== czw-1 – Centromere/kinetochore protein zw10 homolog, Caenorhabditis elegans ==

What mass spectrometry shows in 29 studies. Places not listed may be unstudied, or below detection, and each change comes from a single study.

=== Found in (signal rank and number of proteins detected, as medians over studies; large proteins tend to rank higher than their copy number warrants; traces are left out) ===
- embryo	rank 380 of 1900 (1 study)
- adult worm	rank 410 of 1900 (1 study)
- whole animal	rank 1000 of 4700 (4 studies, 990 to 2000)
- young adult	rank 1200 of 5200 (2 studies, 940 to 1400)
- gonad	rank 970 of 2500 (1 study)
- whole body	rank 1600 of 5100 (8 studies, middle half 1100 to 2100)
- whole organism	rank 1600 of 4500 (5 studies, 1300 to 2200)
- larva	rank 1500 of 3300 (1 study)
- gravid adult	rank 2000 of 3400 (1 study)
- L4 larva	rank 2800 of 6000 (1 study)

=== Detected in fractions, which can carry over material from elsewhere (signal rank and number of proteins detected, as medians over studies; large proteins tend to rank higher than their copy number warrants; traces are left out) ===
- whole animal, insoluble fraction	rank 700 of 3900 (1 study)

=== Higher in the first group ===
- L3 larvae (exiting dauer) vs dauer larvae [whole daf-2(e1370) mutant Caenorhabditis elegans larvae]: 3.5x (n=3)
- added Sip1 vs no added chaperone [insoluble fraction of lysate from non-synchronized hsp-17 deletion Caenorhabditis elegans heated at 37 °C]: 3.2x (n=4)
- day 15 vs day 1 of adulthood, wild type [whole adult C. elegans worms]: 1.8x (n=4)
- 200 µg/mL silica nanoparticles vs water mock control [whole 4-day-old adult Caenorhabditis elegans EG1285 unc-47p::GFP GABAergic reporter worms]: 1.5x (n=6)

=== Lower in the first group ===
- daf-2(e1370) vs wild type, both at day 15 of adulthood [whole adult C. elegans worms]: 2.8x (n=4)

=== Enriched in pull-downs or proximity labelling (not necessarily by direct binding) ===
- anti-Lys48-linked polyubiquitin IP vs anti-FLAG control IP [immunoprecipitates from wild-type Caenorhabditis elegans at day 5 of adulthood]: quantified only in K48 polyUb IP (n=3)
- MSTR-1::TurboID pull-down vs wild-type N2 (no TurboID) [streptavidin pull-downs from L4-stage Caenorhabditis elegans worms grown on OP50 with biotin at 25 C]: quantified only in MSTR-1 TurboID (n=3)
- DAF-16::TurboID pull-down vs control line pull-down, wild-type background [streptavidin pull-downs of biotinylated proteins from whole Caenorhabditis elegans animals]: 79x (n=3)
- DAF-16::TurboID pull-down in daf-2(e1370) vs control line pull-down [streptavidin pull-downs of biotinylated proteins from whole Caenorhabditis elegans animals]: 50x (n=3)
- Sip1 pull-down vs pre-immune serum control, at 20 °C [antiserum co-immunoprecipitations from lysate of mixed-stage Caenorhabditis elegans worms]: 2.8x (n=3)
- Hsp16.2 pull-down vs pre-immune serum control, at 20 °C [antiserum co-immunoprecipitations from lysate of mixed-stage Caenorhabditis elegans worms]: 2.8x (n=3)

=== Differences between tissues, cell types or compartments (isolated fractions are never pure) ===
- gonad vs intestine, single-worm tissue [Caenorhabditis elegans]: 8.2x higher (n=6)
- gonad vs intestine, tissue pooled from five worms [Caenorhabditis elegans]: 7.1x higher (n=4)